# QNG1 (Queuosine 5'-phosphate N-glycosylase/hydrolase) in Mus musculus

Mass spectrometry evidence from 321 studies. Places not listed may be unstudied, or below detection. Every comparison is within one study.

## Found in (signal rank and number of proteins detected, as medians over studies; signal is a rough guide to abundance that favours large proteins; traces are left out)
- trachea  no. 200 of 1300 (1 study)
- kidney glomerulus  no. 580 of 8800 (1 study)
- cortical astrocytes  no. 640 of 6500 (1 study)
- small intestine  no. 630 of 6000 (2 studies, 590 to 670)
- lens fiber cells  no. 570 of 2300 (1 study)
- subcutaneous adipose tissue  no. 940 of 6200 (2 studies, 780 to 1100)
- visceral adipose tissue  no. 970 of 6300 (2 studies, 770 to 1200)
- jejunum  no. 910 of 5500 (2 studies, 390 to 1400)
- Paneth cells  no. 840 of 4600 (1 study)
- Paneth cells (Mus musculus with Salmonella enterica)  no. 850 of 4600 (1 study)
- large intestine  no. 1100 of 7300 (1 study)
- NSC-34 cells  no. 1000 of 6300 (1 study)
- bone marrow inflammatory monocytes  no. 1100 of 6700 (1 study)
- CD4+ T cells  no. 1100 of 6300 (8 studies, middle half 930 to 1300)
- oocytes and preimplantation embryos  no. 740 of 2600 (1 study)
- gonadal adipose tissue  no. 1200 of 6400 (1 study)
- pancreatic islets  no. 1100 of 5900 (3 studies, 1100 to 1400)
- nucleus pulposus  no. 970 of 4300 (1 study)
- ovary  no. 1300 of 7900 (1 study)
- small intestine epithelium  no. 1100 of 4900 (1 study)
- peripheral nerve  no. 850 of 2900 (1 study)
- subcutaneous white adipose tissue  no. 1300 of 7100 (2 studies, 1300 to 1400)
- lymph node T cells  no. 1300 of 7000 (1 study)
- stomach  no. 1400 of 7700 (3 studies, 1300 to 1700)
- spleen T cells  no. 950 of 3300 (1 study)
- ileum  no. 1300 of 6100 (1 study)
- oocytes  no. 770 of 2000 (4 studies, 370 to 950)
- mast cells  no. 1400 of 6600 (1 study)
- splenic red pulp macrophages  no. 1400 of 6400 (1 study)
- B16 cells  no. 1300 of 5600 (1 study)
- glomeruli  no. 1700 of 9700 (1 study)
- lung  no. 1400 of 6300 (12 studies, middle half 760 to 2100)
- skeletal muscle fibers  no. 770 of 1800 (1 study)
- spleen  no. 1600 of 7500 (5 studies, 880 to 3200)
- intestine  no. 1400 of 6000 (4 studies, 1200 to 1700)
- adipose tissue  no. 1500 of 6500 (1 study)
- lung fibroblasts  no. 1600 of 7100 (1 study)
- CD8+ T cells  no. 1500 of 6600 (8 studies, middle half 1200 to 2100)
- spinal cord macrophages  no. 1700 of 8400 (1 study)
- tear fluid  no. 690 of 1300 (2 studies, 470 to 920)
- microglia  no. 1500 of 5800 (4 studies, 1200 to 2200)
- blood plasma  no. 950 of 2400 (1 study)
- MH22a cells  no. 1500 of 6300 (1 study)
- distal colon  no. 1500 of 6000 (1 study)
- left ventricle  no. 1400 of 4800 (5 studies, 1200 to 1700)
- peritoneal macrophages  no. 1700 of 6800 (1 study)
- naive CD4+ T cells  no. 1100 of 3100 (1 study)
- cancer-associated fibroblasts  no. 1500 of 5500 (1 study)
- peritoneal mast cells  no. 1400 of 4700 (1 study)
- skin fibroblasts  no. 1500 of 5400 (1 study)
- cardiomyocytes  no. 1300 of 3900 (2 studies, 1000 to 1600)
- thymus  no. 1900 of 8000 (1 study)
- proximal colon  no. 1600 of 5900 (1 study)
- kidney  no. 1700 of 6700 (8 studies, middle half 1600 to 1900)
- tibialis anterior muscle  no. 1200 of 3000 (1 study)
- pancreas  no. 1900 of 7900 (1 study)
- right ventricle  no. 1500 of 4800 (4 studies, 1300 to 1700)
- Th17 cells  no. 1700 of 6000 (1 study)
- thoracic aorta  no. 1900 of 7900 (1 study)
- AML cells  no. 1700 of 5600 (1 study)
- Th2 cells  no. 1900 of 7200 (2 studies, 1400 to 2400)
- brown adipose tissue  no. 1500 of 4700 (5 studies, 1400 to 1900)
- B cells  no. 1800 of 6500 (3 studies, 1300 to 2300)
- heart left ventricle  no. 1600 of 5100 (2 studies, 1100 to 2100)
- bone marrow  no. 1800 of 6200 (3 studies, 1000 to 2300)
- hypothalamus  no. 1800 of 6300 (5 studies, 1400 to 2800)
- preosteoclasts  no. 1700 of 5600 (1 study)
- neuroblastoma tumor  no. 2100 of 8200 (2 studies, 1600 to 2600)
- gonadal white adipocytes  no. 2000 of 7600 (1 study)
- intestinal epithelial cells  no. 2000 of 7300 (1 study)
- liver  no. 1700 of 5400 (41 studies, middle half 1500 to 2100)
- rectus femoris muscle  no. 1200 of 2700 (1 study)
- skeletal muscle  no. 1500 of 3700 (7 studies, 1000 to 2200)
- T cells  no. 1900 of 6100 (3 studies, 870 to 2100)
- testis  no. 2100 of 7200 (5 studies, 940 to 2400)
- full-grown oocytes  no. 1600 of 4200 (1 study)
- right atrium  no. 1900 of 5500 (2 studies, 1600 to 2100)
- heart  no. 1700 of 4400 (19 studies, middle half 1300 to 1900)
- bone marrow-derived macrophages  no. 2000 of 6100 (5 studies, 1100 to 2700)
- colon  no. 1600 of 4100 (6 studies, 950 to 2400)
- peritoneal exudate cells  no. 1800 of 4700 (1 study)
- aorta  no. 1800 of 4600 (2 studies, 980 to 2600)
- RAW264.7 cells (Mus musculus with Streptococcus suis)  no. 1400 of 2800 (1 study)
- left atrium  no. 1900 of 5300 (2 studies, 1600 to 2200)
- pelvis  no. 2100 of 6100 (1 study)
- embryonic cerebral cortex  no. 2100 of 6200 (2 studies, 1600 to 2500)
- neocortex  no. 1900 of 5100 (1 study)
- IMG microglial cells  no. 2400 of 7700 (2 studies, 2000 to 2700)
- sperm  no. 1800 of 4600 (2 studies, 1700 to 2000)
- hepatocytes  no. 2400 of 7600 (3 studies, 1900 to 3300)
- femur  no. 2200 of 6200 (1 study)
- liver sinusoidal endothelial cells  no. 2300 of 6500 (1 study)
- bone marrow neutrophils  no. 1700 of 3400 (1 study)
- iKras PDAC cells  no. 2000 of 5100 (1 study)
- cerebrospinal fluid  no. 1300 of 1900 (3 studies, 1200 to 1500)
- forearm bone  no. 2300 of 6400 (1 study)
- gastrocnemius muscle  no. 2000 of 4700 (2 studies, 1700 to 2300)
- nucleus accumbens  no. 2200 of 5400 (1 study)
- quadriceps muscle  no. 1900 of 4200 (2 studies, 1500 to 2300)
- midbrain  no. 2100 of 5100 (1 study)
- reticulocytes  no. 1300 of 2000 (1 study)
- soleus muscle  no. 2100 of 5000 (3 studies, 1300 to 2300)
- preCFU-E bone marrow progenitors  no. 2000 of 4400 (1 study)
- heart infarct border zone  no. 1600 of 2900 (1 study)
- retina  no. 2000 of 4500 (7 studies, 1500 to 2800)
- T-cell blasts  no. 2000 of 4100 (1 study)
- pancreatic epithelial cells  no. 2300 of 5400 (1 study)
- alveolar type 2 cells  no. 2000 of 3700 (1 study)
- brain  no. 2600 of 6700 (18 studies, middle half 2400 to 3300)
- olfactory bulb  no. 1800 of 3200 (2 studies, 1600 to 2000)
- calvaria  no. 2200 of 4600 (1 study)
- somites  no. 2800 of 7500 (1 study)
- mesangial cells  no. 1900 of 3500 (1 study)
- cerebral cortex  no. 2800 of 7000 (5 studies, 1600 to 4800)
- posterior presomitic mesoderm  no. 2900 of 7400 (1 study)
- blood basophils  no. 2000 of 3700 (1 study)
- glomerulus  no. 2200 of 4200 (3 studies, 1600 to 3400)
- hippocampus  no. 2800 of 6600 (13 studies, middle half 2400 to 3400)
- cortex  no. 2800 of 6700 (1 study)
- anterior presomitic mesoderm  no. 3000 of 7500 (1 study)
- muscle  no. 2000 of 3500 (1 study)
- preMegE bone marrow progenitors  no. 2300 of 4200 (1 study)
- osteoclasts  no. 2100 of 3400 (1 study)
- thalamus  no. 3300 of 8800 (1 study)
- cerebellum  no. 2900 of 6500 (2 studies, 2800 to 2900)
- reprogrammed hepatocytes  no. 2200 of 3800 (1 study)
- LLC cells  no. 2700 of 5500 (1 study)
- mini-oocytes  no. 2800 of 6000 (1 study)
- glomerular endothelial cells  no. 2300 of 4000 (1 study)
- neural progenitor cells  no. 2900 of 6300 (1 study)
- MIN6 cells  no. 2000 of 3000 (1 study)
- embryo  no. 2800 of 5700 (1 study)
- podocytes  no. 2800 of 5500 (2 studies, 2100 to 3500)
- CGR8 cells  no. 3000 of 6000 (1 study)
- embryonic fibroblasts  no. 3100 of 6500 (8 studies, middle half 2500 to 3400)
- Hepa 1-6 cells  no. 3400 of 7800 (1 study)
- liver endothelial cells  no. 2400 of 4100 (1 study)
- back skin  no. 2300 of 3600 (1 study)
- circle of Willis  no. 2400 of 4000 (1 study)
- head  no. 2900 of 5800 (1 study)
- prefrontal cortex  no. 3100 of 6300 (2 studies, 2800 to 3400)
- kidney tubules  no. 3000 of 6100 (2 studies, 2500 to 3500)
- cortico-hippocampal neurons  no. 2500 of 4000 (1 study)
- lung neutrophils  no. 2500 of 4000 (2 studies, 2000 to 2900)
- gastruloids  no. 2800 of 5000 (1 study)
- blood progenitor cells  no. 3600 of 8300 (1 study)
- fibroblasts  no. 3600 of 7900 (1 study)
- blood myeloid cells  no. 3100 of 6000 (1 study)
- striatum  no. 3300 of 6500 (4 studies, 2300 to 4500)
- primary myoblasts  no. 3200 of 6000 (1 study)
- brain endothelial cells  no. 3100 of 5500 (3 studies, 770 to 3600)
- lung adenocarcinoma cells  no. 3100 of 5500 (1 study)
- immortalized bone marrow-derived macrophages  no. 2700 of 4400 (1 study)
- spermatogonia  no. 2800 of 4600 (1 study)
- hepatoma cells  no. 3900 of 8600 (1 study)
- bone marrow monocytes  no. 2800 of 4100 (1 study)
- embryonic stem cells  no. 3100 of 5200 (10 studies, middle half 2600 to 3300)
- retinal progenitor cells  no. 3100 of 4700 (1 study)
- bEnd.3 cells  no. 3500 of 5600 (1 study)
- ML-1 cells  no. 4200 of 7000 (1 study)
- astrocytes  no. 4100 of 6200 (1 study)
- pancreatic cancer cells  no. 4400 of 7100 (1 study)
- forebrain  no. 4600 of 7600 (1 study)
- pluripotent stem cells  no. 4700 of 7000 (1 study)
- primary neurons  no. 5400 of 9200 (1 study)
- cortical neurons  no. 5700 of 8600 (1 study)

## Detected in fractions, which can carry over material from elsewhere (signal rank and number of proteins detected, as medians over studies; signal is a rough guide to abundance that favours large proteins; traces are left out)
- brain microvessels, microvascular fragments  no. 500 of 9100 (1 study)
- T-cell blasts, exosomes  no. 480 of 3100 (1 study)
- T-cell blasts, T-cell immunological synaptosomes  no. 500 of 3300 (1 study)
- cancer-associated fibroblasts, culture medium  no. 570 of 3400 (1 study)
- bone marrow, cytoplasm  no. 1000 of 7300 (1 study)
- gonadal white adipocytes, culture medium  no. 1200 of 6900 (1 study)
- heart left ventricle, soluble fraction  no. 1200 of 5500 (1 study)
- bone marrow neutrophils, neutrophil extracellular traps  no. 1100 of 4600 (1 study)
- skeletal muscle, soluble fraction  no. 900 of 3100 (1 study)
- hippocampus, cytosol  no. 1700 of 7800 (1 study)
- liver, cytoplasm  no. 1600 of 6600 (1 study)
- cerebral cortex, cytosol  no. 1900 of 8200 (1 study)

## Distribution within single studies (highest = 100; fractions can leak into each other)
- liver 100, kidney 86, brain 51
- small intestine 100, heart 87, spleen 76, large intestine 68, down to liver 25

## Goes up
- secreted proteins in concentrated culture supernatant of mouse 9091 pancreatic cancer cells | trametinib plus nintedanib (3 days) vs untreated | 1.7× (n=3)
- membrane fraction of bone marrow cells from INR leukemic mice co-cultured with bone marrow endothelial cells | Compound 27 Elovl1 inhibitor (7 days) vs vehicle | 1.7× (n=3)
- cytoplasmic fraction of livers from 3-month-old C57BL/6 mice | hepatocyte-specific Atg7 knockout vs control | 1.6×
- mouse MH22a hepatoma cells | tirapazamine-resistant subline (kept in 5 µM tirapazamine) vs parental line | 1.3× (n=3)

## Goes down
- splenic CD23+ B cells from mice, purified and stimulated in vitro | TLR9 ligand added vs none, in wild-type B cells stimulated with anti-IgM and anti-CD40 | 1.3× (n=4)
- single pre-implantation mouse embryos | FOXO inhibitor vs none, both with L-carnitine under mTOR inhibitor for 5 days | 1.5× (n=5)
- CD8+ T cells from wild-type mice | CD3/CD28 stimulation for 48 h vs not stimulated, Foxk1 knockout | 1.6× (n=4)
- mouse embryonic fibroblasts and early iPSC colonies during reprogramming with Yamanaka factors | CYLD-deficient vs wild-type, day 4 of reprogramming | 1.8× (n=3)
- mouse E14Tg2a embryonic stem cells | serum/LIF steady state vs 2iL ground state | 1.8× (n=3)
- mouse embryonic stem cell-derived gastruloids | 48 h vs 0 h | 1.5× (n=3)
- mouse embryonic stem cell-derived gastruloids | 120 h vs 0 h | 1.6× (n=3)
- intestinal epithelial cells isolated from the colon of mice | wild-type Citrobacter rodentium infection vs uninfected | 1.9× (n=2)
- oocyte-like cells (mini-oocytes) induced in culture from mouse embryonic stem cells vs fully grown oocytes collected from ovaries of mice | 4F mini-oocytes (day 21) vs in vivo fully grown oocytes | 2.7× (n=3)
- oocyte-like cells (mini-oocytes) induced in culture from mouse embryonic stem cells vs fully grown oocytes collected from ovaries of mice | 8F mini-oocytes (day 21) vs in vivo fully grown oocytes | 2.3× (n=3)

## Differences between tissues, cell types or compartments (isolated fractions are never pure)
- Mus musculus | kidney vs brain | 1.7× higher (n=2)
- Mus musculus | liver vs brain | 2× higher (n=2)
- Mus musculus nuclear extract | lung vs liver, ZT7 | 5.1× higher (n=3)
- Mus musculus | sorted mast cells vs total peritoneal exudate cells | 1.7× higher (n=6)
- Mus musculus T-cell blasts | TIS vs parental cell lysate | 3.5× higher (n=3)
- Mus musculus T-cell blasts | exosomes vs parental cell lysate | 22× higher (n=3)
- Mus musculus T-cell blasts | TIS vs parental cell lysate | 23× higher (n=3)
- Mus musculus T-cell blasts | exosomes vs parental cell lysate | 2.5× higher (n=3)